Title: PLCB3 (phospholipase C, beta 3 (phosphatidylinositol-specific)), Equus caballus [ENSECAP00000010496]

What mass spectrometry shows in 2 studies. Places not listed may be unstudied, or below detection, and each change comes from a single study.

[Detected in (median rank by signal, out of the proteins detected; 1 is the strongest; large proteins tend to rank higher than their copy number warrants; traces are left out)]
- superficial digital flexor tendon — no. 2100 of 4600 (1 study)
- right atrium — no. 2200 of 4800 (1 study)
- left ventricle — no. 2200 of 4500 (1 study)
- right ventricle — no. 2200 of 4600 (1 study)
- common digital extensor tendon — no. 2100 of 3800 (1 study)
- left atrium — no. 2300 of 4500 (1 study)
- deep digital flexor tendon — no. 2300 of 3900 (1 study)